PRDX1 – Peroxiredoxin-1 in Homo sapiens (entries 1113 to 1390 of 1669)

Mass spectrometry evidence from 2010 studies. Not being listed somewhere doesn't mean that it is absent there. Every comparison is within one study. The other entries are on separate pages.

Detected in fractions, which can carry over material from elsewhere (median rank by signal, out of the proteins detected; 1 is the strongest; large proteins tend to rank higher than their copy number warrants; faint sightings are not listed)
• umbilical vein endothelial cells, culture medium; rank 16 of 98 (2 studies, 11 to 20)
• primary hepatocytes, culture medium; rank 46 of 870 (1 study)
• MDA-MB-468 cells, culture medium; rank 77 of 2400 (1 study)
• THP-1 macrophages, culture medium; rank 49 of 970 (3 studies, 34 to 120)
• Jurkat cells, SMA-resistant membranes; rank 61 of 1500 (1 study)
• RS4;11 cells, cell surface; rank 82 of 2600 (1 study)
• fibroblasts, cytosol; rank 130 of 6100 (1 study)
• HAP1 cells, mitochondria; rank 85 of 2700 (1 study)
• HL-60 cells, nucleus; rank 70 of 1900 (1 study)
• COLO 205 cells, extracellular vesicles; rank 75 of 2100 (1 study)
• SH-SY5Y cells, extracellular neuromelanin-like granules; rank 71 of 1900 (1 study)
• RPE1 cells, DNA-protein cross-links; rank 77 of 2200 (1 study)
• HaCaT cells, culture medium; rank 56 of 1100 (3 studies, 48 to 76)
• dental pulp stem cells, culture medium; rank 81 of 2300 (1 study)
• colorectal cancer cell lines, culture medium; rank 110 of 4100 (1 study)
• IGR37 cells, insoluble secretome fraction; rank 35 of 420 (1 study)
• fibroblasts, cytosol (Homo sapiens with Murine respirovirus); rank 130 of 5900 (1 study)
• NLF cells, plasma membrane; rank 110 of 4300 (1 study)
• neuroblastoma xenograft, plasma membrane; rank 110 of 4300 (1 study)
• fetal cortex cerebroids, soluble ECM fraction; rank 92 of 2800 (1 study)
• HEK293T cells, REEP5-positive ER membrane vesicles; rank 110 of 3700 (1 study)
• MCF-7 cells, extracellular vesicles; rank 68 of 1500 (6 studies, 29 to 200)
• glomerulus, cellular fraction; rank 85 of 2300 (1 study)
• HCT116 cells, extracellular vesicles; rank 63 of 1200 (2 studies, 29 to 97)
• C91/PL cells, virions (Homo sapiens with Human T-lymphotropic virus 1); rank 82 of 2100 (1 study)
• glioma cells, extracellular vesicles; rank 57 of 980 (1 study)
• PC-3 cells, extracellular vesicles; rank 58 of 1000 (3 studies, 31 to 79)
• HEK293 cells, mitochondria; rank 100 of 3100 (6 studies, 29 to 300)
• MOLM-14 cells, extracellular vesicles; rank 98 of 2800 (1 study)
• liver, low-speed pellet; rank 110 of 3600 (1 study)
• H1299 cells, nuclear inclusions; rank 110 of 3300 (1 study)
• U-87 MG cells, extracellular vesicles; rank 27 of 210 (1 study)
• HEK293 cells, cytosol; rank 87 of 2200 (2 studies, 17 to 160)
• fibroblasts, organelles (Homo sapiens with Murine respirovirus); rank 150 of 6700 (1 study)
• HBEC3-KT cells, culture medium; rank 40 of 460 (1 study)
• vascular smooth muscle cells, extracellular vesicles; rank 90 of 2300 (2 studies, 64 to 120)
• keratinocytes, culture medium; rank 70 of 1400 (2 studies, 67 to 73)
• HPDE cells, culture medium; rank 83 of 2000 (1 study)
• frontal cortex, sarkosyl-insoluble fraction; rank 72 of 1400 (2 studies, 71 to 72)
• iPSC-derived cortical neurons, insoluble fraction; rank 110 of 3200 (1 study)
• HCC4011 cells, culture medium; rank 56 of 850 (1 study)
• KOPN-8 cells, cell surface; rank 91 of 2100 (1 study)
• breast cancer bone metastatic cells, Dact1 condensates; rank 65 of 1100 (1 study)
• HEK293T cells, FUS droplets; rank 97 of 2400 (1 study)
• retina, RIPA buffer extract; rank 140 of 4600 (1 study)
• fibroblasts, virions (human cytomegalovirus with Homo sapiens); rank 40 of 400 (1 study)
• MDA-MB-231 cells, sheddome supernatant; rank 91 of 2100 (1 study)
• MOLM-13 cells, mitochondria; rank 92 of 2100 (1 study)
• BEL-1 cells, cell surface; rank 97 of 2300 (1 study)
• U2OS cells, microtubule-enriched residue; rank 110 of 2800 (1 study)
• fibroblasts, mitochondria-enriched membranes; rank 110 of 3100 (1 study)
• SK-N-BE(2)-C cells, plasma membrane; rank 140 of 4900 (1 study)
• SEM cells, cell surface; rank 100 of 2400 (1 study)
• fibroblasts, organelles; rank 170 of 6700 (1 study)
• MDA-MB-231 cells, membranes; rank 140 of 4300 (1 study)
• SU-DHL-5 cells, chromatin; rank 120 of 3400 (1 study)
• RKO cells, culture medium; rank 98 of 2200 (1 study)
• MHCC97L cells, extracellular vesicles; rank 80 of 1500 (1 study)
• HEK293 cells, culture medium; rank 75 of 1300 (1 study)
• prefrontal cortex, large extracellular vesicles; rank 69 of 1100 (1 study)
• MHCCLM3 cells, extracellular vesicles; rank 82 of 1500 (1 study)
• keratinocytes, integrin adhesion complexes; rank 82 of 1500 (1 study)
• WI-26 fibroblasts, culture medium; rank 96 of 2000 (1 study)
• retina, lysis buffer extract; rank 140 of 4400 (1 study)
• Caco-2 cells, extracellular vesicles; rank 89 of 1700 (1 study)
• H522 cells, culture medium; rank 78 of 1300 (1 study)
• AGS cells, extracellular vesicles (Homo sapiens with Helicobacter pylori); rank 88 of 1600 (1 study)
• BxPC-3 cells, extracellular vesicles; rank 140 of 3600 (2 studies, 84 to 190)
• liver, RIPA-insoluble fraction; rank 89 of 1600 (1 study)
• virions (Human betaherpesvirus 5 with Homo sapiens); rank 110 of 2300 (2 studies, 65 to 150)
• HUVEC, extracellular matrix deposit; rank 94 of 1700 (1 study)
• spinal microtissues, culture medium; rank 66 of 830 (1 study)
• Brodmann area 39 cortex, sarkosyl-insoluble fraction; rank 81 of 1200 (1 study)
• stem cells from human exfoliated deciduous teeth, culture medium; rank 110 of 2100 (1 study)
• H2228 cells, culture medium; rank 86 of 1300 (1 study)
• HS-5 cells, culture medium; rank 100 of 1900 (1 study)
• HCC4006 cells, culture medium; rank 69 of 850 (1 study)
• induced pluripotent stem cells, mitochondria-enriched membranes; rank 140 of 3300 (1 study)
• HEK293T cells, SDS-insoluble fraction; rank 40 of 280 (1 study)
• KU812 cells, RNA-binding proteome; rank 90 of 1400 (1 study)
• HEK293 cells, extracellular vesicles; rank 67 of 770 (1 study)
• KM12L4a cells, culture medium; rank 130 of 2700 (1 study)
• brain, extracellular vesicles; rank 120 of 2400 (2 studies, 48 to 190)
• HCA2 fibroblasts, cytosol; rank 42 of 300 (1 study)
• 3D bone model, culture medium; rank 120 of 2300 (1 study)
• virions (Zaire ebolavirus with Homo sapiens); rank 140 of 3300 (1 study)
• brain microvascular endothelial cells, extracellular vesicles (Homo sapiens with Escherichia coli); rank 85 of 1200 (1 study)
• colorectal cancer organoids, culture medium; rank 150 of 3700 (1 study)
• MCF7 cells, membrane and organelle fraction; rank 110 of 1800 (1 study)
• aortic valve, extracellular vesicles; rank 75 of 900 (1 study)
• HEp3 xenograft tumor, extracellular matrix (Homo sapiens with Mus musculus); rank 34 of 180 (1 study)
• MDA-MB-231 cells, culture medium; rank 120 of 2300 (4 studies, 46 to 150)
• K562 cells, mitochondria insoluble fraction; rank 130 of 2700 (1 study)
• 16HBE14o- cells, extracellular vesicles; rank 73 of 830 (1 study)
• Capan-2 cells, culture medium; rank 60 of 560 (1 study)
• bronchoalveolar lavage fluid, depleted of abundant proteins; rank 88 of 1200 (2 studies, 79 to 97)
• RL95-2 cells, extracellular vesicles; rank 97 of 1400 (1 study)
• SW480 cells, extracellular vesicles; rank 100 of 1600 (2 studies, 55 to 150)
• KBM-7 cells, chromatin; rank 150 of 3200 (1 study)
• hippocampus, lysis buffer extract; rank 170 of 4300 (1 study)
• aorta, whole extract; rank 91 of 1200 (1 study)
• PC-3 cells, membranes; rank 180 of 4600 (1 study)
• brain, sarkosyl-insoluble fraction; rank 130 of 2500 (1 study)
• HEK293T cells, mitochondria; rank 140 of 2800 (2 studies, 130 to 150)
• adipocytes, culture medium; rank 100 of 1600 (1 study)
• AsPC-1 cells, culture medium; rank 97 of 1300 (1 study)
• CD138+ myeloma plasma cells, cell surface; rank 60 of 510 (1 study)
• dermal fibroblasts, culture medium; rank 100 of 1500 (2 studies, 67 to 140)
• brain, extracellular matrix; rank 93 of 1200 (1 study)
• REH cells, cell surface; rank 130 of 2300 (1 study)
• substantia nigra pars compacta, neuromelanin granules; rank 92 of 1200 (1 study)
• AGS cells, extracellular vesicles; rank 100 of 1400 (1 study)
• MDA-MB-231 cells, perchloric acid-soluble fraction; rank 64 of 540 (1 study)
• PLB-985 cells, extracellular vesicles; rank 110 of 1500 (1 study)
• placenta, extracellular matrix; rank 91 of 1100 (1 study)
• articular cartilage explants, culture medium; rank 59 of 460 (1 study)
• H1650 cells, culture medium; rank 75 of 730 (1 study)
• bone marrow mesenchymal stem cells, culture medium; rank 78 of 760 (2 studies, 75 to 80)
• PLB-985 cells, extracellular vesicles (Homo sapiens with Aspergillus fumigatus); rank 110 of 1500 (1 study)
• Jurkat cells, extracellular vesicles; rank 160 of 3100 (2 studies, 24 to 290)
• aorta, heparin cation exchange peak; rank 120 of 1900 (1 study)
• H1703 cells, culture medium; rank 94 of 1100 (1 study)
• pancreatic cancer cell lines, nucleus; rank 150 of 2800 (1 study)
• SK-OV-3 cells, extracellular vesicles; rank 99 of 1200 (1 study)
• lung, insoluble fraction; rank 110 of 1400 (1 study)
• skin, cellular extract; rank 110 of 1500 (1 study)
• intestinal organoids, culture medium; rank 28 of 92 (1 study)
• PANC-1 cells, extracellular vesicles; rank 150 of 2500 (1 study)
• bone marrow mesenchymal stromal cells, culture medium; rank 130 of 1900 (1 study)
• MDA-MB-231 cells, extracellular vesicles; rank 110 of 1500 (8 studies, middle half 55 to 180)
• liver, microsomes; rank 180 of 3800 (1 study)
• fibroblasts, nucleus (Homo sapiens with Murine respirovirus); rank 250 of 6600 (1 study)
• MIA PaCa-2 cells, cell surface; rank 110 of 1300 (1 study)
• liver, mitochondria; rank 67 of 480 (1 study)
• cancer-associated fibroblasts, culture medium; rank 140 of 2300 (2 studies, 130 to 160)
• HCC4018 cells, culture medium; rank 120 of 1500 (1 study)
• CD4+ T cells, cell surface; rank 63 of 420 (1 study)
• iPSC-derived cardiac fibroblast matrix, decellularized extracellular matrix; rank 230 of 5700 (1 study)
• salivary pellicle, pellicle; rank 65 of 450 (1 study)
• retinal pigment epithelium, mitochondria-enriched fraction; rank 200 of 4100 (1 study)
• placental mesenchymal stromal cells, extracellular vesicles; rank 92 of 880 (1 study)
• BJAB cells, cell surface; rank 96 of 940 (1 study)
• fibroblasts, nucleus; rank 260 of 6600 (1 study)
• stromal vascular fraction, extracellular vesicles; rank 63 of 390 (1 study)
• placenta, culture medium; rank 61 of 360 (1 study)
• activated naive B cells, organelles; rank 70 of 470 (1 study)
• mesenchymal stem cells, culture medium; rank 99 of 950 (1 study)
• MDA-MB-231 cells, nucleus; rank 220 of 4600 (1 study)
• cerebral cortex, synaptoneurosomes; rank 240 of 5400 (1 study)
• kidney tubulointerstitium, cellular fraction; rank 140 of 2000 (1 study)
• angular gyrus, sarkosyl-insoluble fraction; rank 280 of 7500 (1 study)
• glioblastoma cells, mitochondria-associated membranes; rank 280 of 7500 (1 study)
• HEK293F cells, nucleus; rank 240 of 5100 (1 study)
• BxPC-3 cells, extracellular vesicles (Homo sapiens with Rattus norvegicus); rank 100 of 960 (1 study)
• HEK293T cells, culture medium; rank 130 of 1600 (1 study)
• carotid atherosclerotic plaque, extracellular vesicles; rank 110 of 980 (2 studies, 100 to 110)
• HepaRG cells, culture medium; rank 54 of 260 (1 study)
• H1975 cells, culture medium; rank 100 of 920 (2 studies, 67 to 140)
• HEK293 cells, polysome fractions 9-10; rank 180 of 2900 (1 study)
• SK-N-AS cells, plasma membrane; rank 230 of 4400 (1 study)
• urine, extracellular vesicles; rank 120 of 1300 (10 studies, middle half 92 to 210)
• PANC-1 cells, cell surface; rank 130 of 1400 (1 study)
• SHEP21N cells, membranes; rank 200 of 3200 (1 study)
• adipose-derived mesenchymal stromal cells, culture medium; rank 110 of 870 (4 studies, 87 to 150)
• gastric mucus, mucus; rank 110 of 970 (1 study)
• musculoskeletal amyloidoma, Congo red-positive regions; rank 58 of 260 (1 study)
• HBEC34-KT cells, culture medium; rank 130 of 1400 (1 study)
• brain white matter, myelin; rank 250 of 4600 (1 study)
• CD4+ T cells, extracellular vesicles; rank 120 of 1000 (1 study)
• Huh7 cells, polysomes; rank 120 of 1100 (1 study)
• atherosclerotic plaque, culture medium; rank 81 of 470 (1 study)
• amniotic fluid, extracellular vesicles; rank 220 of 3400 (3 studies, 140 to 320)
• U251 cells, culture medium; rank 54 of 200 (1 study)
• stomach, ultrafiltrate below 10 kDa; rank 160 of 1700 (1 study)
• K562 cells, extracellular vesicles; rank 160 of 1700 (2 studies)
• ASC52telo cells, extracellular vesicles; rank 240 of 3700 (1 study)
• HEK293T cells, extracellular vesicles; rank 190 of 2300 (4 studies, 110 to 220)
• cingulate gyrus, sarkosyl-insoluble fraction; rank 130 of 1100 (1 study)
• breast, extracellular matrix; rank 91 of 540 (1 study)
• mesenchymal stromal cells, extracellular vesicles; rank 180 of 2200 (1 study)
• cerebral cortex, microvessels; rank 310 of 6100 (1 study)
• dermis, salt-extractable matrix; rank 100 of 640 (1 study)
• RPE-1 cells, cell-derived extracellular matrix; rank 140 of 1200 (1 study)
• NB-EBC1 cells, plasma membrane; rank 280 of 5000 (1 study)
• melanoma cells, 80S monosomes; rank 63 of 250 (1 study)
• blood vessel organoids, secretome; rank 91 of 510 (1 study)
• hemodialysis filter membrane eluate, eluate; rank 130 of 1000 (1 study)
• DiFi cells, supermeres; rank 130 of 1100 (2 studies, 120 to 140)
• lung microvascular endothelial cells, culture medium; rank 70 of 300 (1 study)
• SW1573 cells, culture medium; rank 130 of 970 (1 study)
• angular gyrus, Sarkosyl-soluble fraction; rank 260 of 4000 (1 study)
• K562 cells, mitochondria soluble fraction; rank 190 of 2200 (1 study)
• platelets, secretome; rank 180 of 1900 (1 study)
• pancreatic stellate cells, cell surface; rank 180 of 1800 (1 study)
• A3.01 cells, extracellular vesicles; rank 120 of 770 (1 study)
• H69AR cells, membranes; rank 120 of 830 (1 study)
• UL3 cells, acid-soluble proteins; rank 80 of 340 (1 study)
• retina, extracellular vesicles; rank 160 of 1300 (1 study)
• substantia nigra, synaptosomes; rank 140 of 1100 (1 study)
• T-47D cells, extracellular vesicles; rank 120 of 690 (1 study)
• P493-6 cells, membranes; rank 230 of 2700 (1 study)
• metastatic melanoma tissue, extracellular vesicles; rank 340 of 6000 (1 study)
• EBV B lymphoblastoid cells, cell surface; rank 230 of 2700 (1 study)
• HEK293T cells, polyG inclusions; rank 100 of 520 (1 study)
• cerebral organoids, extracellular vesicles; rank 160 of 1300 (1 study)
• kidney tubulointerstitium, extracellular matrix-enriched fraction; rank 180 of 1500 (1 study)
• leukocyte- and platelet-rich fibrin, culture medium; rank 140 of 900 (1 study)
• regulatory T cells, extracellular vesicles; rank 140 of 840 (1 study)
• fibroblasts, culture medium; rank 110 of 510 (2 studies, 60 to 150)
• HCT116 cells, nucleus; rank 260 of 3100 (4 studies, 50 to 490)
• fetal cortex cerebroids, insoluble extracellular matrix fraction; rank 240 of 2500 (1 study)
• endometrial tumor, extracellular vesicles; rank 140 of 900 (1 study)
• MIHA cells, extracellular vesicles; rank 210 of 1800 (1 study)
• skin, amyloid fibril extract; rank 220 of 1900 (1 study)
• breast adipose tissue, extracellular vesicles; rank 240 of 2300 (1 study)
• AC16 cells, extracellular vesicles; rank 230 of 2000 (1 study)
• osteochondral explant culture medium, culture medium; rank 110 of 450 (1 study)
• NCI-H358 tumoroids, extracellular matrix extract; rank 260 of 2500 (1 study)
• MRC-5 cells, extracellular vesicles; rank 150 of 860 (2 studies, 71 to 230)
• HCT116 cells, nucleoli; rank 160 of 970 (1 study)
• saliva, extracellular vesicles; rank 160 of 900 (2 studies, 120 to 190)
• HEK293 cells, nucleus; rank 180 of 1200 (1 study)
• hippocampus, RIPA buffer extract; rank 340 of 4200 (1 study)
• brain microvessels, microvessels; rank 210 of 1600 (1 study)
• aorta, anion exchange early peak; rank 180 of 1200 (1 study)
• salivary pellicle, 3-min pellicle; rank 100 of 350 (1 study)
• prefrontal cortex, small extracellular vesicles; rank 120 of 510 (1 study)
• CD8+ T cells, extracellular vesicles; rank 130 of 580 (1 study)
• blood, depleted of abundant proteins; rank 150 of 710 (1 study)
• MM.1S cells, cell surface; rank 300 of 2900 (1 study)
• aorta, anion exchange late peak; rank 200 of 1200 (1 study)
• omentum, extracellular matrix; rank 160 of 730 (1 study)
• Expi293F cells, ribosomes; rank 120 of 410 (1 study)
• RT4 cells, amyloid fraction; rank 210 of 1300 (1 study)
• L363 cells, cell surface; rank 310 of 3000 (1 study)
• cerebral cortex, synaptosomes; rank 170 of 840 (1 study)
• 786-O cells, extracellular vesicles; rank 150 of 690 (1 study)
• glomerulus, extracellular matrix-enriched fraction; rank 190 of 1100 (1 study)
• SH-SY5Y cells, cell surface; rank 280 of 2300 (1 study)
• Jurkat cells, nucleus; rank 260 of 1900 (1 study)
• blood serum, depleted of abundant proteins; rank 180 of 840 (2 studies, 120 to 240)
• adipose-derived stem cells, culture medium; rank 160 of 700 (1 study)
• K562 cells, lysosomal insoluble fraction; rank 370 of 3600 (1 study)
• cardiac progenitor cells, extracellular vesicles; rank 190 of 960 (2 studies)
• blood plasma, extracellular vesicles; rank 180 of 870 (4 studies, 93 to 540)
• hTERT-RPE1 cells, culture medium; rank 140 of 540 (1 study)
• RPMI 8226 cells, cell surface; rank 330 of 2900 (2 studies, 310 to 360)
• Ewing sarcoma xenograft tumors, plasma membrane (Homo sapiens with Mus musculus); rank 270 of 1800 (1 study)
• skin fibroblasts, extracellular vesicles; rank 140 of 520 (1 study)
• HT-1197 cells, amyloid fraction; rank 240 of 1500 (1 study)
• ARPE-19 cells, extracellular vesicles; rank 260 of 1700 (1 study)
• H1299 cells, extracellular vesicles; rank 160 of 640 (1 study)
• HF-TERT fibroblasts, cell surface (Homo sapiens with human cytomegalovirus); rank 270 of 1700 (1 study)
• AMO-1 cells, cell surface; rank 330 of 2600 (3 studies, 330 to 350)
• HPDE6-C7 cells, cell-derived extracellular matrix; rank 160 of 570 (1 study)
• neutrophils, cytosol; rank 260 of 1500 (1 study)
• U2OS cells, mitochondria; rank 300 of 2100 (1 study)
• OMM2.5 cells, extracellular vesicles; rank 260 of 1600 (1 study)
• aortic valve, core matrisome extract; rank 180 of 740 (1 study)
• ARPE-19 cells, early endosomes; rank 340 of 2600 (1 study)
• lung, extracellular vesicles; rank 290 of 1800 (1 study)
• bone marrow, extracellular vesicles; rank 210 of 950 (1 study)
• MRC-5 cells, membranes; rank 290 of 1800 (2 studies, 110 to 470)
• IMR-90 cells, lysosomes; rank 260 of 1300 (1 study)
• ARPE-19 cells, late endosomes; rank 350 of 2400 (1 study)
• rhabdomyosarcoma cells, membranes; rank 480 of 4500 (1 study)
• kidney machine perfusate, depleted of abundant proteins; rank 180 of 600 (1 study)
• plasma cells, cell surface; rank 430 of 3500 (1 study)
• cerebral cortex, sarkosyl-insoluble fraction; rank 310 of 1800 (1 study)
• ascites, extracellular vesicles; rank 300 of 1600 (2 studies, 260 to 330)
• HEK293 cells, exported nanoparticle-condensate complexes; rank 370 of 2500 (1 study)
• subventricular zone, extracellular matrix; rank 200 of 700 (1 study)
• primary NK cells, extracellular vesicles; rank 320 of 1700 (1 study)
• natural killer cells, extracellular vesicles; rank 200 of 700 (1 study)
• prefrontal cortex, extracellular vesicles; rank 220 of 820 (1 study)
• skeletal muscle, mitochondria-enriched fraction; rank 260 of 1100 (1 study)
• SK-BR-3 cells, membranes; rank 390 of 2500 (1 study)
• HEK293 cells, polysome fractions 11-20; rank 370 of 2300 (1 study)